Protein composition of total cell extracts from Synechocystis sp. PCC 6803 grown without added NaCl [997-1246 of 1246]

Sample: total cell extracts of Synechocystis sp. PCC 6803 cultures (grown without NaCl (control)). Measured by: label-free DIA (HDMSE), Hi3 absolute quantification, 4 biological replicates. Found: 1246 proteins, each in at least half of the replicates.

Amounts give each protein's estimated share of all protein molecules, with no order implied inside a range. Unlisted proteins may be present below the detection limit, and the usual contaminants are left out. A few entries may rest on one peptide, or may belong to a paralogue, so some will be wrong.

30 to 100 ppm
Acyl carrier protein (acpP) [P20804]; Glutaredoxin arsenate reductase (arsC) [P74313]; ATP-dependent dethiobiotin synthetase BioD (bioD) [Q55849]; (S)-8-amino-7-oxononanoate synthase BioU (bioU) [Q55650]; Photosystem I biogenesis protein BtpA (btpA) [P72966]; Light-independent protochlorophyllide reductase subunit B (chlB) [Q55607]; Chaperone protein ClpB 1 (clpB1) [P74459]; Phycocyanin alpha phycocyanobilin lyase CpcF (cpcF) [P72652]; Phytochrome-like protein cph2 (cph2) [Q55434]; Carboxyl-terminal-processing protease (ctpA) [Q55669]; sn-1 stearoyl-lipid 9-desaturase (desC) [Q55406]; D-aminoacyl-tRNA deacylase (dtd3) [P73335]; GTPase Era (era) [Q55526]; ATP-dependent zinc metalloprotease FtsH 1 (ftsH1) [P73179]; Osmoprotective compounds uptake ATP-binding protein GgtA (ggtA) [Q79EE4]; Glycerol-3-phosphate dehydrogenase (glpD) [P74257].
Putative serine protease HhoB (hhoB) [P73940]; ATP phosphoribosyltransferase (hisG) [Q55503]; Imidazole glycerol phosphate synthase subunit HisH (hisH) [Q55805]; 4-diphosphocytidyl-2-C-methyl-D-erythritol kinase (ispE) [P72663]; 2-C-methyl-D-erythritol 2,4-cyclodiphosphate synthase (ispF) [P73426]; 4-hydroxy-3-methylbut-2-enyl diphosphate reductase (ispH) [Q55643]; Circadian clock oscillator protein KaiA (kaiA) [P74644]; Circadian clock protein KaiB3 (kaiB3) [Q55819]; Probable signal peptidase I-2 (lepB2) [P73157]; Putative cell division topological specificity factor (minE) [Q55899]; Molybdopterin molybdenumtransferase (moeA) [Q55368]; Peptide methionine sulfoxide reductase MsrA 2 (msrA2) [P72800]; UDP-N-acetylglucosamine 1-carboxyvinyltransferase (murA) [Q55673]; UDP-N-acetylglucosamine--N-acetylmuramyl-(pentapeptide) pyrophosphoryl-undecaprenol N-acetylglucosamine transferase (murG) [P74657]; DNA mismatch repair protein MutS (mutS) [P73769]; NAD kinase 1 (nadK1) [P73955].
Nitrate reductase (narB) [P73448]; Bifunctional pantoate ligase/cytidylate kinase (panC/cmk) [Q55074]; DNA topoisomerase 4 subunit A (parC) [P73077]; Cytochrome c6 (petJ) [P46445]; Prenyl transferase (preA) [P72580]; Peptide chain release factor 2 (prfB) [P74476]; Ribosomal protein L11 methyltransferase (prmA) [P73820]; N5-carboxyaminoimidazole ribonucleotide mutase (purE) [Q55498]; N5-carboxyaminoimidazole ribonucleotide synthase (purK) [P74724]; Pyruvate kinase 1 (pyk1) [Q55863]; Probable dihydroorotase-like protein (pyrC') [P72934]; S-adenosylmethionine:tRNA ribosyltransferase-isomerase (queA) [Q55850]; Ribonuclease HI (rnhA) [Q55801]; Ribosomal RNA small subunit methyltransferase G (rsmG) [Q55787]; Ribosomal RNA small subunit methyltransferase H (rsmH) [P73460]; Probable RNA polymerase sigma-C factor (sigC) [Q59996].
Sll0040 protein (sll0040) [Q55446]; Sll0044 protein (sll0044) [Q55442]; Sll0069 protein (sll0069) [Q55137]; Probable hydrolase sll0100 (sll0100) [P54984]; Sll0149 protein (sll0149) [P74452]; Uncharacterized WD repeat-containing protein sll0163 (sll0163) [Q55563]; Sll0169 protein (sll0169) [Q55559]; Putative ORF1 (sll0175) [Q55555]; Glucose-1-phosphate thymidylyltransferase (sll0207) [Q55689]; Sll0216 protein (sll0216) [P72724]; Alkaline phosphatase (sll0222) [P72715]; Sll0318 protein (sll0318) [Q57473]; Sll0325 protein (sll0325) [Q55634]; Uncharacterized protein sll0335 (sll0335) [Q55587]; Uncharacterized protein sll0400 (sll0400) [Q55129]; Glycolate oxidase subunit GlcD (sll0404) [Q55124].
Putative esterase sll0410 (sll0410) [Q55116]; 2-methyl-6-phytyl-1,4-hydroquinone methyltransferase (sll0418) [P74388]; Sll0443 protein (sll0443) [P74685]; Sll0513 protein (sll0513) [Q55474]; Sll0563 protein (sll0563) [P74749]; ATP-binding protein (sll0575) [P74730]; Deaminated glutathione amidase (sll0601) [P55175]; Sll0630 protein (sll0630) [P74563]; Sll0659 protein (sll0659) [Q55984]; Cation-transporting ATPase E1-E2 ATPase (sll0672) [Q59999]; Sll0815 protein (sll0815) [P74042]; Neopullulanase (sll0842) [P73757]; Sll0877 protein (sll0877) [P73552]; Sll0886 protein (sll0886) [Q55362]; Ammonium transport protein (sll0895) [Q55507]; Sll0995 protein (sll0995) [P73130].
Succinate--CoA ligase (sll1023) [P72927]; Sll1039 protein (sll1039) [P72738]; Sll1142 protein (sll1142) [P73466]; Sll1217 protein (sll1217) [P74030]; Hydrogenase subunit (sll1223) [P74022]; Sll1252 protein (sll1252) [P74082]; Sll1258 protein (sll1258) [P74073]; Sll1271 protein (sll1271) [P73543]; Sll1272 protein (sll1272) [P73542]; Sporulation protein SpoIID (sll1283) [P73193]; Serine esterase (sll1284) [P73192]; Probable ketose 3-epimerase (sll1304) [P73599]; Monophosphatase (sll1329) [P74542]; Sll1334 protein (sll1334) [P74537]; Catabolite gene activator protein (sll1371) [P74171]; Sll1381 protein (sll1381) [P74161].
Sll1399 protein (sll1399) [P72617]; Penicillin-binding protein 1B (sll1434) [P74216]; RfbJ protein (sll1457) [P73444]; Sll1466 protein (sll1466) [P73434]; Sll1507 protein (sll1507) [P72989]; 16.6 kDa small heat shock protein, molecular chaperon (sll1514) [P72977]; Sll1532 protein (sll1532) [P74351]; Apocarotenoid-15,15'-oxygenase (sll1541) [P74334]; Sll1634 protein (sll1634) [P73453]; Regulatory components of sensory transduction system (sll1673) [P72790]; Sll1739 protein (sll1739) [P73385]; Uncharacterized protein sll1770 (sll1770) [P73627]; Membrane bound protein LytR (sll1872) [P74136]; Sll1885 protein (sll1885) [P74119]; Uncharacterized protein sll1895 (sll1895) [P74101]; ABC transporter (sll1927) [P73220].
Processing protease (sll2009) [P73669]; Two-component response regulator (sll5059) [Q6ZES1]; ParA family chromosome partitioning protein (sll6036) [Q6YRW8]; ParA family chromosome partitioning protein (sll6093) [Q6YRR1]; Cas_APE2256 domain-containing protein (sll7062) [Q6ZED6]; CRISPR type III-associated protein domain-containing protein (sll7063) [Q6ZED5]; CRISPR-associated RAMP Cmr3 (sll7089) [Q6ZEA9]; Slr0065 protein (slr0065) [Q55157]; General secretion pathway protein E (slr0079) [Q55799]; Slr0105 protein (slr0105) [Q55876]; Slr0106 protein (slr0106) [Q55877]; Slr0184 protein (slr0184) [Q55573]; Amidase enhancer (slr0191) [Q55763]; Slr0209 protein (slr0209) [Q55782]; Uncharacterized protein slr0245 (slr0245) [P72702]; ABC transporter (slr0251) [P72710].
Carboxyl-terminal protease (slr0257) [P75023]; Uncharacterized RNA pseudouridine synthase slr0361 (slr0361) [Q55578]; Slr0362 protein (slr0362) [Q55579]; Slr0380 protein (slr0380) [Q55594]; Ycf46 protein (slr0480) [Q55174]; CobW protein (slr0502) [Q55822]; Soluble lytic transglycosylase (slr0534) [Q55476]; Slr0581 protein (slr0581) [Q55408]; Slr0635 protein (slr0635) [Q55712]; Slr0664 protein (slr0664) [P74581]; Slr0666 protein (slr0666) [P74583]; Putative biopolymer transport protein ExbD (slr0678) [P72942]; Ycf45 protein (slr0692) [P72964]; RutC family protein slr0709 (slr0709) [P52761]; Slr0740 protein (slr0740) [P72684]; Slr0765 protein (slr0765) [Q55987].
L-amino acid dehydrogenase (slr0782) [Q55629]; Slr0816 protein (slr0816) [P74049]; Slr0825 protein (slr0825) [Q55413]; Slr0842 protein (slr0842) [Q55427]; Slr0948 protein (slr0948) [P74315]; Glutamate--cysteine ligase (EC 6.3.2.2) (slr0990) [P74515]; Mannosyltransferase B (slr1064) [P72900]; Universal stress protein Slr1101 (slr1101) [P72745]; Slr1102 protein (slr1102) [P72746]; Erythroid ankyrin (slr1109) [P72763]; Phosphoglycerate mutase (slr1124) [P72649]; ABC transporter (slr1149) [P73278]; Slr1166 protein (slr1166) [P74242]; Slr1177 protein (slr1177) [P74704]; Short-chain alcohol dehydrogenase family (slr1208) [P73359]; Phosphate-binding protein (slr1247) [P73785].
Slr1302 protein (slr1302) [P72840]; Slr1363 protein (slr1363) [P73537]; Slr1378 protein (slr1378) [P73158]; Slr1395 protein (slr1395) [P73187]; Slr1407 protein (slr1407) [P73593]; WD repeat-containing protein slr1409 (slr1409) [P73594]; Slr1505 protein (slr1505) [P73943]; Slr1507 protein (slr1507) [P73947]; Putative carboxypeptidase slr1534 (slr1534) [P74220]; Probable glutaredoxin slr1562 (slr1562) [P74593]; Slr1597 protein (slr1597) [P72976]; Slr1610 protein (slr1610) [P72888]; Slr1618 protein (slr1618) [P72896]; Slr1644 protein (slr1644) [P74366]; Slr1670 protein (slr1670) [P74259]; PatA subfamily (slr1693) [P74294].
Slr1704 protein (slr1704) [P73207]; Slr1732 protein (slr1732) [P73716]; Slr1742 protein (slr1742) [P73734]; Slr1762 protein (slr1762) [P73039]; Slr1800 protein (slr1800) [P72814]; Slr1815 protein (slr1815) [P73700]; Slr1816 protein (slr1816) [P73701]; Putative zinc metalloprotease slr1821 (slr1821) [P73714]; OmpR subfamily (slr1837) [P73404]; Uncharacterized monothiol glutaredoxin ycf64-like (slr1846) [P73056]; Slr1865 protein (slr1865) [P73615]; Slr1968 protein (slr1968) [P74108]; Slr1971 protein (slr1971) [P74114]; CheY subfamily (slr1982) [P74138]; Slr2000 protein (slr2000) [P73831]; Slr2004 protein (slr2004) [P73837].
PhoH-like protein (slr2047) [P73090]; Cation or drug efflux system protein (slr2131) [P73998]; Methylenetetrahydrofolate reductase (EC 1.5.1.20) (slr2141) [P73677]; Isopenicillin N epimerase (slr2143) [P73679]; Phosphomannomutase (slr5051) [Q6ZES9]; Uncharacterized protein (slr5126) [Q6ZEK4]; Slr6095 protein (slr6095) [Q6YRQ9]; Slr6110 protein (slr6110) [Q6YRP4]; Slr7012 protein (slr7012) [Q6ZEI6]; Serine/threonine-protein kinase C (spkC) [P74745]; Serine/threonine-protein kinase F (spkF) [P73469]; Ssl1533 protein (ssl1533) [P74778]; Ssl1918 protein (ssl1918) [P73031]; Ssr1853 protein (ssr1853) [P72639]; 5'-nucleotidase SurE (surE) [P74709]; Bifunctional protein ThiO/ThiG (thiO/thiG) [Q55710].
Methylenetetrahydrofolate--tRNA-(uracil-5-)-methyltransferase TrmFO (trmFO) [Q55692]; Urease accessory protein UreG (ureG) [P72955]; UvrABC system protein B (uvrB) [Q55170].

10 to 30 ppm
Flavodoxin (isiB) [P27319]; GTPase Obg (obg) [P72931]; DNA-binding dual master transcriptional regulator RpaA (rpaA) [Q55890]; Membrane-bound lytic transglycosylase A (sll0016) [Q55666]; Sll0141 protein (sll0141) [P74462]; UPF0754 thylakoid membrane protein sll0412 (sll0412) [Q55115]; Sll0565 protein (sll0565) [P74742]; Transposase (sll0650) [P72947]; Sll0723 protein (sll0723) [P74647]; Sll0867 protein (sll0867) [P73573]; Aspartate transaminase (sll0938) [P72859]; Uncharacterized ribonuclease sll1290 (sll1290) [P73177]; Regulatory components of sensory transduction system (sll1624) [P73724]; Sll5033 protein (sll5033) [Q6ZEU7]; Sll7044 protein (sll7044) [Q6ZEF4]; CRISPR type III-associated protein domain-containing protein (sll7066) [Q6ZED2]; Slr0031 protein (slr0031) [Q55449]; Slr0315 protein (slr0315) [Q55922]; Cysteine desulfurase IscS (EC 2.8.1.7) (slr0387) [Q55602]; Arabinofuranosidase (slr0518) [Q55841]; Slr0658 protein (slr0658) [P74570]; D-alanyl-D-alanine carboxypeptidase (slr0804) [P74032]; ABC transporter (slr0864) [P73758]; Uncharacterized protein slr0889 (slr0889) [P73577].
Slr1087 protein (slr1087) [P72923]; Zeaxanthin glucosyl transferase (slr1125) [P72650]; Slr1218 protein (slr1218) [P73461]; Slr1257 protein (slr1257) [P73797]; Slr1259 protein (slr1259) [P73799]; Slr1301 protein (slr1301) [P72839]; Slr1444 protein (slr1444) [P73516]; Regulatory components of sensory transduction system (slr1588) [Q79EE5]; Slr1895 protein (slr1895) [P73323]; dTDP-4-dehydrorhamnose 3,5-epimerase (EC 5.1.3.13) (Thymidine diphospho-4-keto-rhamnose 3,5-epimerase) (slr1933) [P74488]; Ssr3304 protein (ssr3304) [P74504].

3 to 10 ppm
Bicarbonate-binding protein CmpA (cmpA) [Q55460]; Uncharacterized MscS family protein slr0639 (slr0639) [Q55717]; Probable glutaredoxin ssr2061 (ssr2061) [P73492].

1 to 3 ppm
Light-independent protochlorophyllide reductase subunit N (chlN) [P28372].